== Triticum aestivum LOC123103357 – Protein phosphatase 2A structural subunit ==

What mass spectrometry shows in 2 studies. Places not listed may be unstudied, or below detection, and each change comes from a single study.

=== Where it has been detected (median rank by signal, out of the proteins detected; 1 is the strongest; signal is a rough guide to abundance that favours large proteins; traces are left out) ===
- root — no. 210 of 6100 (1 study)
- leaf — no. 360 of 4100 (1 study)

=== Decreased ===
- drought (20% PEG-6000, 8 days) vs control [leaves of hydroponically grown wheat seedlings (cultivar Leningradskaya 6)]: 1.9x (n=3)